CHDH (Choline dehydrogenase, mitochondrial), Homo sapiens (entries 1 to 174 of 349)

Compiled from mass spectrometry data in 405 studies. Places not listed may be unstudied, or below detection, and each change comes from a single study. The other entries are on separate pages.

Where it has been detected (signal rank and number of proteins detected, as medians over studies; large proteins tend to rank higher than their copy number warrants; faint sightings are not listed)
* kidney tubules; no. 57 of 5000 (1 study)
* skin tumor; no. 130 of 6500 (1 study)
* kidney tubulointerstitium; no. 260 of 6800 (1 study)
* kidney cortex; no. 240 of 4600 (2 studies, 240 to 250)
* transplanted colon organoids; no. 390 of 4700 (1 study)
* kidney; no. 310 of 2700 (10 studies, middle half 260 to 400)
* tubulointerstitium; no. 240 of 1300 (1 study)
* liver spheroids; no. 600 of 5900 (1 study)
* prostate cancer organoids; no. 700 of 7100 (1 study)
* intestine; no. 440 of 2600 (1 study)
* HepAD38 cells; no. 570 of 4400 (1 study)
* colorectal adenoma; no. 630 of 5200 (2 studies, 610 to 660)
* colon goblet cells; no. 760 of 6800 (1 study)
* SW1463 cells; no. 920 of 8600 (1 study)
* C3A cells; no. 590 of 3400 (1 study)
* pancreatic neuroendocrine neoplasm; no. 960 of 7000 (1 study)
* exocrine pancreas; no. 920 of 5800 (2 studies, 630 to 1200)
* pancreas; no. 820 of 4500 (5 studies, 530 to 850)
* hepatocytes; no. 750 of 3500 (7 studies, 620 to 1200)
* metastatic pancreatic ductal adenocarcinoma tumor; no. 1100 of 7000 (1 study)
* primary hepatocytes; no. 970 of 5400 (2 studies, 660 to 1300)
* LS180 cells; no. 1400 of 11000 (1 study)
* RC-K8 cells; no. 1300 of 7800 (1 study)
* LS1034 cells; no. 1400 of 7900 (1 study)
* liver; no. 1100 of 4700 (21 studies, middle half 700 to 1300)
* anterior lens capsule; no. 1200 of 5500 (1 study)
* iPSC-derived retinal pigment epithelium; no. 1400 of 7600 (1 study)
* NCI-H660 cells; no. 1600 of 9500 (1 study)
* colon organoids; no. 1200 of 5400 (2 studies, 1000 to 1400)
* hepatocyte spheroids; no. 970 of 3200 (3 studies, 630 to 1100)
* Purkinje cells; no. 1000 of 3400 (1 study)
* retinal pigment epithelium; no. 1500 of 7100 (1 study)
* liver metastasis; no. 1500 of 7000 (1 study)
* pheochromocytoma cells; no. 1100 of 3600 (1 study)
* patient-derived tumoroids; no. 1500 of 6600 (1 study)
* SW620 cells; no. 1500 of 6700 (4 studies, 1200 to 2300)
* chronic lymphocytic leukemia cells; no. 1200 of 3800 (3 studies, 700 to 2000)
* prefrontal cortex; no. 1700 of 8500 (1 study)
* rectal cancer; no. 1200 of 4000 (1 study)
* breast lobules; no. 590 of 900 (1 study)
* HepG2 cells; no. 1600 of 6200 (19 studies, middle half 1000 to 2300)
* nasal mucosa; no. 1300 of 4000 (1 study)
* NUGC-4 cells; no. 970 of 2300 (1 study)
* colon; no. 1300 of 4300 (6 studies, 650 to 2100)
* lung adenocarcinoma cells; no. 1700 of 7100 (2 studies, 1100 to 2300)
* Merkel cell carcinoma xenograft tumor (Homo sapiens with Mus musculus); no. 2100 of 11000 (1 study)
* high-grade glioma; no. 1200 of 3500 (2 studies, 1100 to 1400)
* sperm; no. 1400 of 4500 (6 studies, 940 to 2600)
* 22Rv1 cells; no. 1600 of 5600 (4 studies, 1100 to 2600)
* induced hepatocytes; no. 1600 of 5900 (1 study)
* prostate tumor orthograft (Homo sapiens with Mus musculus); no. 1200 of 3000 (1 study)
* occipital artery; no. 1400 of 4200 (1 study)
* right atrium; no. 1600 of 5200 (2 studies)
* VCaP cells; no. 1700 of 6300 (2 studies, 830 to 2600)
* T cells; no. 1600 of 5300 (2 studies, 1100 to 2000)
* intestinal organoid monolayers (Homo sapiens with microbial community); no. 1800 of 6300 (1 study)
* KM12SM cells; no. 1800 of 6700 (1 study)
* olfactory bulb; no. 1200 of 3000 (2 studies, 1200 to 1300)
* prostate; no. 1600 of 4700 (2 studies, 1400 to 1700)
* KM12C cells; no. 1900 of 6800 (1 study)
* VL-17A cells; no. 1800 of 6100 (1 study)
* substantia nigra; no. 1600 of 5000 (2 studies, 1100 to 2200)
* middle temporal gyrus; no. 1300 of 3200 (1 study)
* OE19 cells; no. 1300 of 3200 (1 study)
* Hep3B2.1-7 cells; no. 1900 of 6600 (1 study)
* pancreatic islets; no. 1600 of 4700 (3 studies, 480 to 1800)
* breast tumor; no. 1700 of 4700 (4 studies, 780 to 2100)
* TT cells; no. 2200 of 8100 (1 study)
* MKN45 cells; no. 1200 of 2400 (1 study)
* articular chondrocytes; no. 2100 of 7200 (1 study)
* sensorimotor cortex; no. 1400 of 3200 (1 study)
* cartilage chondrocytes; no. 1400 of 3100 (1 study)
* esophagus; no. 1900 of 5800 (3 studies, 1800 to 2300)
* GSC456 glioblastoma stem cells; no. 2100 of 7000 (1 study)
* skeletal muscle; no. 1800 of 4900 (2 studies, 520 to 3000)
* Huh7 cells (Homo sapiens with MERS coronavirus); no. 2100 of 6900 (1 study)
* Calu-3 cells; no. 2200 of 7400 (2 studies, 2100 to 2400)
* jejunal enterocytes; no. 2000 of 6200 (1 study)
* brain; no. 1800 of 4900 (4 studies, 1300 to 2300)
* diffuse intrinsic pontine glioma cells; no. 1600 of 3800 (1 study)
* cerebellum; no. 1600 of 3700 (3 studies, 1200 to 1900)
* craniopharyngioma; no. 1900 of 5300 (1 study)
* enteroids; no. 2100 of 6300 (1 study)
* Calu-3 cells (Homo sapiens with Severe acute respiratory syndrome coronavirus 2); no. 2300 of 7400 (4 studies, 2200 to 2800)
* entorhinal cortex; no. 1900 of 4800 (1 study)
* JJN-3 cells; no. 2500 of 8400 (1 study)
* heart left ventricle; no. 2300 of 6800 (2 studies, 2000 to 2500)
* brainstem; no. 1800 of 4000 (1 study)
* iPSC-derived cardioids; no. 1900 of 4600 (1 study)
* HT-29 cells; no. 2500 of 8000 (4 studies, 1300 to 5300)
* pancreatic stroma; no. 1300 of 2000 (1 study)
* bile duct; no. 1900 of 4600 (1 study)
* colon mucosa; no. 1700 of 3700 (4 studies, 1300 to 2000)
* temporal cortex; no. 2000 of 4800 (2 studies, 1700 to 2300)
* perirhinal cortex; no. 2000 of 4900 (1 study)
* ileum; no. 1700 of 3500 (1 study)
* CA1 region of hippocampus; no. 2100 of 5300 (1 study)
* prostate cancer cells; no. 2100 of 5500 (2 studies, 880 to 3400)
* left atrium; no. 2100 of 5300 (1 study)
* colorectal tumor; no. 1800 of 4000 (5 studies, 1300 to 2500)
* ovarian carcinoma; no. 1900 of 4400 (1 study)
* LNCaP cells; no. 2300 of 6100 (6 studies, 1200 to 3200)
* colorectal cancer organoids; no. 2400 of 6300 (2 studies, 2000 to 2700)
* skin; no. 2100 of 4800 (1 study)
* hippocampus; no. 2000 of 4200 (3 studies, 1700 to 2000)
* SK-N-BE(2) cells; no. 2600 of 7600 (1 study)
* exocrine pancreas parenchyma; no. 1500 of 2500 (1 study)
* pancreatic ductal adenocarcinoma xenograft (Homo sapiens with Mus musculus); no. 1600 of 2800 (1 study)
* HepaRG cells; no. 1500 of 2300 (2 studies, 1300 to 1700)
* pancreatic tumor; no. 2800 of 8200 (2 studies, 2500 to 3100)
* frontal cortex; no. 2300 of 5500 (2 studies, 2000 to 2600)
* Caco-2 cells; no. 2100 of 4500 (5 studies, 970 to 3100)
* left ventricle; no. 2200 of 5000 (3 studies, 1800 to 2600)
* Ishikawa cells; no. 2600 of 6800 (1 study)
* iris; no. 1700 of 2800 (1 study)
* KBM-7 cells; no. 2700 of 7500 (1 study)
* choroid plexus organoids; no. 2500 of 6300 (1 study)
* SW480 and SW620 cells; no. 2000 of 3700 (1 study)
* bronchoalveolar lavage fluid; no. 2200 of 4600 (1 study)
* Huh7 cells (Homo sapiens with Severe acute respiratory syndrome coronavirus 2); no. 2500 of 5900 (2 studies, 2000 to 3000)
* Caco-2 cells (Homo sapiens with Severe acute respiratory syndrome coronavirus 2); no. 2300 of 5100 (4 studies, 1800 to 3100)
* MIA PaCa-2 cells; no. 2900 of 7800 (2 studies, 2500 to 3300)
* pancreatic tumor epithelium; no. 1900 of 3200 (1 study)
* Panc-1 cells; no. 2700 of 6600 (5 studies, 1600 to 3400)
* KM12L4a cells; no. 2500 of 5600 (1 study)
* lung; no. 3200 of 8800 (3 studies, 2800 to 3800)
* jejunal mucosa; no. 2700 of 6400 (1 study)
* right atrial appendage; no. 2100 of 3900 (1 study)
* cerebral cortex; no. 2500 of 5500 (4 studies, 2000 to 3200)
* Huh7 cells; no. 3000 of 7600 (7 studies, 860 to 4000)
* jejunal enteroids; no. 2800 of 6700 (1 study)
* glioblastoma cells; no. 2800 of 6800 (2 studies, 1200 to 4400)
* white matter; no. 2100 of 3600 (3 studies, 1700 to 2500)
* breast; no. 2700 of 5900 (3 studies, 1000 to 3100)
* temporal artery; no. 2300 of 4200 (1 study)
* right ventricle myocardium; no. 1800 of 2600 (1 study)
* dentate gyrus; no. 2500 of 4900 (1 study)
* CD8+ T cell clones; no. 1900 of 2800 (1 study)
* intestinal epithelial cell monolayers; no. 2600 of 5500 (1 study)
* HEK293T cells (Homo sapiens with Severe acute respiratory syndrome coronavirus 2); no. 2600 of 5200 (1 study)
* SW48 cells; no. 2100 of 3400 (1 study)
* LNCaP AI cells; no. 2900 of 6700 (1 study)
* LS174T cells; no. 2500 of 4700 (2 studies, 2300 to 2600)
* heart; no. 2400 of 4200 (1 study)
* MM.1S cells; no. 2900 of 6100 (4 studies, 2700 to 3600)
* SW480 cells; no. 3200 of 7400 (6 studies, 1800 to 4600)
* BT-474 cells; no. 3300 of 8000 (2 studies, 1400 to 5200)
* MCF-7 cells; no. 3300 of 7800 (11 studies, middle half 2800 to 3600)
* pancreatic duct-like organoids; no. 2400 of 4200 (1 study)
* endometrium; no. 2300 of 4000 (1 study)
* bone marrow plasma cells; no. 2600 of 4900 (2 studies, 2200 to 3000)
* MCF7 and T47D cells; no. 3200 of 7400 (1 study)
* lung tumor; no. 3100 of 6800 (2 studies, 2800 to 3400)
* GP2d cells; no. 3100 of 6700 (1 study)
* blastocyst; no. 2900 of 5800 (1 study)
* Huh7 cells (Homo sapiens with SARS coronavirus); no. 3000 of 6500 (1 study)
* testis; no. 2900 of 5700 (1 study)
* soleus muscle; no. 2700 of 4700 (2 studies, 2400 to 3000)
* SNU-423 cells; no. 3200 of 6600 (1 study)
* melanoma; no. 3400 of 7300 (1 study)
* KM12 cells; no. 2600 of 4300 (1 study)
* gastric cancer cell lines; no. 3400 of 7500 (1 study)
* hepatic progenitor cells; no. 2300 of 3400 (1 study)
* 293T cells; no. 3600 of 7600 (1 study)
* 293T cells (Homo sapiens with Severe acute respiratory syndrome coronavirus 2); no. 3600 of 7600 (1 study)
* RKO cells; no. 3500 of 7100 (2 studies, 2900 to 4200)
* pancreatic cancer cells; no. 3100 of 5100 (2 studies, 2200 to 3900)
* MD55A3 cells; no. 3800 of 7700 (1 study)
* PEO1 cells; no. 3500 of 6300 (1 study)
* COR-L24 cells; no. 4000 of 8500 (1 study)
* A549 cells; no. 3800 of 7500 (11 studies, middle half 3200 to 4700)
* medulloblastoma; no. 3800 of 7700 (2 studies, 3600 to 4100)
* LP-1 cells; no. 4000 of 8100 (1 study)
* ovarian tumor; no. 3900 of 7700 (2 studies, 2300 to 5500)